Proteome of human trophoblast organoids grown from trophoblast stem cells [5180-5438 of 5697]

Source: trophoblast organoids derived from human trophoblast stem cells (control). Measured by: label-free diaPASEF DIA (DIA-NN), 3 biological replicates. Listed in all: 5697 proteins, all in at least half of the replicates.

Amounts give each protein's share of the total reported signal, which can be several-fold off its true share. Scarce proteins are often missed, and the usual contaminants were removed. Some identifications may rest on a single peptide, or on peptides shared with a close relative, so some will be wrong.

- POLR1B [Q9H9Y6] — 9.1 ppm, found in 2 of 3
- ATRN [O75882] — 9.1 ppm
- VPS26C [O14972] — 9.1 ppm
- NOTCH1/NOTCH3 [P46531] — 9.1 ppm
- PRC1 [O43663] — 9.1 ppm, found in 2 of 3
- MT-CO3 [P00414] — 9.1 ppm
- INTS14 [Q96SY0] — 9.1 ppm
- TAF4 [O00268] — 9 ppm
- PNMA5 [Q96PV4] — 9 ppm, found in 2 of 3
- ZNF384 [Q8TF68] — 9 ppm
- CNOT11 [Q9UKZ1] — 9 ppm
- NUDT8 [Q8WV74] — 9 ppm
- TARBP1 [Q13395] — 9 ppm
- RPTOR [Q8N122] — 9 ppm, found in 2 of 3
- HELZ2 [Q9BYK8] — 8.9 ppm, found in 2 of 3
- LARP1B/LARP1 [Q659C4] — 8.9 ppm, found in 2 of 3
- RING1 [Q06587] — 8.9 ppm
- CBR4 [Q8N4T8] — 8.9 ppm
- SDE2 [Q6IQ49] — 8.9 ppm
- MORC2 [Q9Y6X9] — 8.9 ppm
- FYCO1 [Q9BQS8] — 8.9 ppm
- GRM1 [Q13255] — 8.9 ppm
- TMEM223 [A0PJW6] — 8.9 ppm, found in 2 of 3
- DRAM2 [Q6UX65] — 8.8 ppm
- ZBTB8OS [Q8IWT0] — 8.8 ppm
- EHBP1 [Q8NDI1] — 8.8 ppm, found in 2 of 3
- PKN1 [Q16512] — 8.8 ppm
- SMARCAD1 [Q9H4L7] — 8.8 ppm, found in 2 of 3
- ITGB3 [P05106] — 8.8 ppm
- HEG1 [Q9ULI3] — 8.8 ppm
- LIMK2 [P53671] — 8.8 ppm, found in 2 of 3
- SS18 [Q15532] — 8.8 ppm
- DYNLL2 [Q96FJ2] — 8.8 ppm
- DPH6 [Q7L8W6] — 8.8 ppm, found in 2 of 3
- FBXO3 [Q9UK99] — 8.8 ppm
- ERVV-1/ERVV-2 [B6SEH8] — 8.7 ppm
- CBLL1 [Q75N03] — 8.7 ppm
- MOCS3 [O95396] — 8.7 ppm
- LONP2 [Q86WA8] — 8.7 ppm
- SGSH [P51688] — 8.7 ppm, found in 2 of 3
- MTSS2 [Q765P7] — 8.7 ppm
- FECH [P22830] — 8.7 ppm, found in 2 of 3
- MCFD2 [Q8NI22] — 8.7 ppm
- NFAT5 [O94916] — 8.6 ppm
- THEM4 [Q5T1C6] — 8.6 ppm
- YY1 [P25490] — 8.6 ppm
- TRAFD1 [O14545] — 8.6 ppm, found in 2 of 3
- RAB6C/RAB6D [Q9H0N0] — 8.6 ppm
- USP32 [Q8NFA0] — 8.6 ppm, found in 2 of 3
- PARP14 [Q460N5] — 8.6 ppm, found in 2 of 3
- SESTD1 [Q86VW0] — 8.6 ppm, found in 2 of 3
- TERF2 [Q15554] — 8.6 ppm, found in 2 of 3
- FBXO6 [Q9NRD1] — 8.5 ppm, found in 2 of 3
- ULK3 [Q6PHR2] — 8.5 ppm
- NACC2/NACC1 [Q96BF6] — 8.5 ppm, found in 2 of 3
- OSBPL6/OSBPL3 [Q9BZF3] — 8.5 ppm
- BRAF [P15056] — 8.5 ppm, found in 2 of 3
- BANP [Q8N9N5] — 8.5 ppm
- PEX16 [Q9Y5Y5] — 8.5 ppm, found in 2 of 3
- C8orf33 [Q9H7E9] — 8.5 ppm
- C15orf40 [Q8WUR7] — 8.5 ppm
- SIPA1L1 [O43166] — 8.5 ppm
- RNF121 [Q9H920] — 8.5 ppm, found in 2 of 3
- AIF1L [Q9BQI0] — 8.4 ppm, found in 2 of 3
- BORCS5 [Q969J3] — 8.4 ppm
- HYI [Q5T013] — 8.4 ppm, found in 2 of 3
- PTPN14/PTPN21 [Q15678] — 8.4 ppm
- DDX55 [Q8NHQ9] — 8.4 ppm
- USP27X/USP22 [A6NNY8] — 8.4 ppm, found in 2 of 3
- D2HGDH [Q8N465] — 8.4 ppm
- INTS6 [Q9UL03] — 8.4 ppm
- FOXJ2 [Q9P0K8] — 8.4 ppm
- RNASET2 [O00584] — 8.4 ppm
- DIAPH2 [O60879] — 8.4 ppm, found in 2 of 3
- POU2F1 [P14859] — 8.4 ppm
- ALDH5A1 [P51649] — 8.4 ppm
- GNPDA2 [Q8TDQ7] — 8.4 ppm
- GTPBP2 [Q9BX10] — 8.3 ppm
- MED16 [Q9Y2X0] — 8.3 ppm, found in 2 of 3
- KCTD10 [Q9H3F6] — 8.3 ppm
- MRPS18C [Q9Y3D5] — 8.3 ppm, found in 2 of 3
- C2CD5 [Q86YS7] — 8.3 ppm, found in 2 of 3
- GMNN [O75496] — 8.3 ppm, found in 2 of 3
- UXT [Q9UBK9] — 8.3 ppm, found in 2 of 3
- CACTIN [Q8WUQ7] — 8.3 ppm
- TIMM8A [O60220] — 8.3 ppm, found in 2 of 3
- HAUS4 [Q9H6D7] — 8.2 ppm, found in 2 of 3
- PPP1R14B [Q96C90] — 8.2 ppm
- PRIM2 [P49643] — 8.2 ppm, found in 2 of 3
- APOBEC3C [Q9NRW3] — 8.2 ppm, found in 2 of 3
- STAT5B [P51692] — 8.2 ppm, found in 2 of 3
- PIP4P1 [Q86T03] — 8.2 ppm
- KATNA1 [O75449] — 8.2 ppm, found in 2 of 3
- TONSL [Q96HA7] — 8.2 ppm, found in 2 of 3
- FKRP [Q9H9S5] — 8.2 ppm, found in 2 of 3
- COQ6 [Q9Y2Z9] — 8.2 ppm
- SH3D19 [Q5HYK7] — 8.1 ppm, found in 2 of 3
- ATP13A3 [Q9H7F0] — 8.1 ppm, found in 2 of 3
- ATG2A [Q2TAZ0] — 8.1 ppm
- TNFRSF10C [O14798] — 8.1 ppm, found in 2 of 3
- HMGN1 [P05114] — 8.1 ppm
- OXSM [Q9NWU1] — 8.1 ppm, found in 2 of 3
- BRD3 [Q15059] — 8.1 ppm, found in 2 of 3
- PPIC [P45877] — 8.1 ppm, found in 2 of 3
- BID [P55957] — 8.1 ppm
- LEMD3 [Q9Y2U8] — 8.1 ppm
- MICU2 [Q8IYU8] — 8.1 ppm
- IGF1R [P08069] — 8.1 ppm
- MTMR9 [Q96QG7] — 8.1 ppm
- SCAF8 [Q9UPN6] — 8.1 ppm
- MORC3 [Q14149] — 8 ppm, found in 2 of 3
- PLAUR [Q03405] — 8 ppm
- DDX31 [Q9H8H2] — 8 ppm
- CARD11 [Q9BXL7] — 8 ppm, found in 2 of 3
- RALGAPA2 [Q2PPJ7] — 8 ppm
- EHD3 [Q9NZN3] — 8 ppm
- ITPKB/ITPKC [P27987] — 8 ppm
- CIP2A [Q8TCG1] — 8 ppm, found in 2 of 3
- A4GALT [Q9NPC4] — 8 ppm, found in 2 of 3
- SMAP2 [Q8WU79] — 8 ppm, found in 2 of 3
- RAB3B [P20337] — 8 ppm
- WDR89 [Q96FK6] — 8 ppm, found in 2 of 3
- ZMYM4 [Q5VZL5] — 7.9 ppm, found in 2 of 3
- TEX2 [Q8IWB9] — 7.9 ppm
- ANXA9 [O76027] — 7.9 ppm, found in 2 of 3
- DDX28 [Q9NUL7] — 7.9 ppm, found in 2 of 3
- C1orf52 [Q8N6N3] — 7.9 ppm
- MCL1 [Q07820] — 7.9 ppm
- TTI2 [Q6NXR4] — 7.9 ppm
- FGFBP1 [Q14512] — 7.9 ppm
- SELENON [Q9NZV5] — 7.8 ppm, found in 2 of 3
- DTNBP1 [Q96EV8] — 7.8 ppm
- KIF22 [Q14807] — 7.8 ppm, found in 2 of 3
- KIAA1143 [Q96AT1] — 7.8 ppm, found in 2 of 3
- TRIM27 [P14373] — 7.8 ppm
- TOR2A [Q8N2E6] — 7.8 ppm
- S100A14 [Q9HCY8] — 7.8 ppm
- MMTAG2 [Q9BU76] — 7.8 ppm
- ASF1A [Q9Y294] — 7.7 ppm, found in 2 of 3
- PIGO [Q8TEQ8] — 7.7 ppm
- IFT25 [Q9Y547] — 7.7 ppm
- NUDT19 [A8MXV4] — 7.7 ppm
- HAUS1 [Q96CS2] — 7.7 ppm
- FGD4 [Q96M96] — 7.7 ppm
- FAIM [Q9NVQ4] — 7.7 ppm, found in 2 of 3
- CDAN1 [Q8IWY9] — 7.7 ppm, found in 2 of 3
- CTDSPL2 [Q05D32] — 7.7 ppm, found in 2 of 3
- KIF13A/KIF13B [Q9H1H9] — 7.7 ppm
- VRK3 [Q8IV63] — 7.7 ppm
- MKNK1 [Q9BUB5] — 7.7 ppm, found in 2 of 3
- SMG5 [Q9UPR3] — 7.6 ppm
- BOD1L1 [Q8NFC6] — 7.6 ppm, found in 2 of 3
- MADD [Q8WXG6] — 7.6 ppm
- NIPA2 [Q8N8Q9] — 7.6 ppm
- FOXO4/FOXO1/FOXO6 [P98177] — 7.6 ppm
- PHF3 [Q92576] — 7.6 ppm
- H6PD [O95479] — 7.6 ppm, found in 2 of 3
- NOA1 [Q8NC60] — 7.6 ppm, found in 2 of 3
- TPCN1 [Q9ULQ1] — 7.6 ppm
- SLX9 [Q9NSI2] — 7.6 ppm, found in 2 of 3
- HAUS3 [Q68CZ6] — 7.6 ppm, found in 2 of 3
- TCEAL4/TCEAL2 [Q96EI5] — 7.5 ppm, found in 2 of 3
- TRMU [O75648] — 7.5 ppm, found in 2 of 3
- ATPAF1 [Q5TC12] — 7.5 ppm
- ZNF787 [Q6DD87] — 7.5 ppm, found in 2 of 3
- CHD9/CHD6/CHD8/… [Q3L8U1] — 7.5 ppm
- PRCC [Q92733] — 7.5 ppm
- CDC40 [O60508] — 7.5 ppm, found in 2 of 3
- URI1 [O94763] — 7.5 ppm
- CHCHD7 [Q9BUK0] — 7.5 ppm, found in 2 of 3
- CNOT4 [O95628] — 7.4 ppm
- LAMA4 [Q16363] — 7.4 ppm, found in 2 of 3
- NUSAP1 [Q9BXS6] — 7.4 ppm, found in 2 of 3
- PAK6 [Q9NQU5] — 7.4 ppm, found in 2 of 3
- AP5S1 [Q9NUS5] — 7.4 ppm
- ZC3H7A [Q8IWR0] — 7.4 ppm, found in 2 of 3
- RNASEH2C [Q8TDP1] — 7.4 ppm, found in 2 of 3
- ATR [Q13535] — 7.4 ppm, found in 2 of 3
- NCDN [Q9UBB6] — 7.4 ppm
- UBQLN1 [Q9UMX0] — 7.3 ppm, found in 2 of 3
- NUF2 [Q9BZD4] — 7.3 ppm, found in 2 of 3
- ARID2 [Q68CP9] — 7.3 ppm, found in 2 of 3
- TEP1 [Q99973] — 7.3 ppm
- CUL7/CUL9 [Q14999] — 7.3 ppm, found in 2 of 3
- NUDT14 [O95848] — 7.3 ppm
- TMEM192 [Q8IY95] — 7.3 ppm
- IFI6 [P09912] — 7.3 ppm
- PROM2 [Q8N271] — 7.2 ppm, found in 2 of 3
- EIF1AD [Q8N9N8] — 7.2 ppm
- DPY30 [Q9C005] — 7.2 ppm
- TAB3 [Q8N5C8] — 7.2 ppm
- ZNF512B [Q96KM6] — 7.2 ppm
- COL17A1 [Q9UMD9] — 7.2 ppm, found in 2 of 3
- ATG2B [Q96BY7] — 7.2 ppm, found in 2 of 3
- AFF4 [Q9UHB7] — 7.2 ppm, found in 2 of 3
- STEEP1 [Q9H5V9] — 7.2 ppm, found in 2 of 3
- NFATC2 [Q13469] — 7.1 ppm
- RIOK1 [Q9BRS2] — 7.1 ppm, found in 2 of 3
- TENM2/TENM3 [Q9NT68] — 7.1 ppm
- BNIP2 [Q12982] — 7.1 ppm
- PDE4DIP [Q5VU43] — 7.1 ppm, found in 2 of 3
- CDK4 [P11802] — 7.1 ppm, found in 2 of 3
- KDELR2 [P33947] — 7.1 ppm
- KCTD21/KCTD1 [Q4G0X4] — 7.1 ppm
- MAST2 [Q6P0Q8] — 7.1 ppm, found in 2 of 3
- HPS6 [Q86YV9] — 7.1 ppm, found in 2 of 3
- ZNF217 [O75362] — 7.1 ppm, found in 2 of 3
- INTS12 [Q96CB8] — 7.1 ppm
- DNMT3A [Q9Y6K1] — 7.1 ppm, found in 2 of 3
- P3H2 [Q8IVL5] — 7.1 ppm, found in 2 of 3
- VRK2 [Q86Y07] — 7.1 ppm
- PPP1R3D [O95685] — 7 ppm, found in 2 of 3
- NOM1 [Q5C9Z4] — 7 ppm, found in 2 of 3
- LRRC8A [Q8IWT6] — 7 ppm
- AP4E1 [Q9UPM8] — 7 ppm, found in 2 of 3
- RAD1 [O60671] — 7 ppm, found in 2 of 3
- ASAP2/ASAP1 [O43150] — 7 ppm
- SYTL1 [Q8IYJ3] — 6.9 ppm, found in 2 of 3
- TLE5 [Q08117] — 6.9 ppm, found in 2 of 3
- CHCHD6 [Q9BRQ6] — 6.9 ppm, found in 2 of 3
- CPNE5/CPNE8 [Q9HCH3] — 6.9 ppm, found in 2 of 3
- GATA1/GATA2 [P15976] — 6.9 ppm, found in 2 of 3
- SASH1/SAMSN1 [O94885] — 6.9 ppm
- ABL2 [P42684] — 6.9 ppm
- POLR3B [Q9NW08] — 6.9 ppm, found in 2 of 3
- NRP1 [O14786] — 6.9 ppm, found in 2 of 3
- TPX2 [Q9ULW0] — 6.8 ppm, found in 2 of 3
- AP5Z1 [O43299] — 6.8 ppm, found in 2 of 3
- FXYD3 [Q14802] — 6.8 ppm, found in 2 of 3
- PSMG3 [Q9BT73] — 6.8 ppm
- POLR2J/POLR2J2/POLR2J3 [P52435] — 6.8 ppm, found in 2 of 3
- GALNT7 [Q86SF2] — 6.8 ppm, found in 2 of 3
- MRPL32 [Q9BYC8] — 6.8 ppm, found in 2 of 3
- MRPL33 [O75394] — 6.8 ppm
- FLYWCH1/FLYWCH2 [Q4VC44] — 6.8 ppm, found in 2 of 3
- BAG1 [Q99933] — 6.7 ppm
- GPN1 [Q9HCN4] — 6.7 ppm, found in 2 of 3
- ZNF804A/GPATCH8/ZNF804B [Q7Z570] — 6.7 ppm, found in 2 of 3
- C6orf120 [Q7Z4R8] — 6.7 ppm
- SNIP1 [Q8TAD8] — 6.7 ppm, found in 2 of 3
- PIH1D1 [Q9NWS0] — 6.7 ppm, found in 2 of 3
- ZFTRAF1 [P0DTL6] — 6.7 ppm
- SLC41A3 [Q96GZ6] — 6.7 ppm
- SP3 [Q02447] — 6.7 ppm
- INPP5B [P32019] — 6.7 ppm, found in 2 of 3
- METTL5 [Q9NRN9] — 6.7 ppm, found in 2 of 3
- TFCP2L1 [Q9NZI6] — 6.6 ppm, found in 2 of 3
- KIF21B/KIF21A [O75037] — 6.6 ppm
- TMEM50A [O95807] — 6.6 ppm
- DHX33 [Q9H6R0] — 6.6 ppm, found in 2 of 3
- DMXL1 [Q9Y485] — 6.6 ppm, found in 2 of 3
- N4BP1 [O75113] — 6.6 ppm, found in 2 of 3
- ROR2 [Q01974] — 6.6 ppm, found in 2 of 3
- TAMM41 [Q96BW9] — 6.6 ppm
- NCOR1 [O75376] — 6.6 ppm, found in 2 of 3
- WNT7A [O00755] — 6.6 ppm, found in 2 of 3
- BCAR3 [O75815] — 6.5 ppm, found in 2 of 3
- MEX3C/MEX3B/MEX3D/… [Q5U5Q3] — 6.5 ppm, found in 2 of 3
- ARG2 [P78540] — 6.5 ppm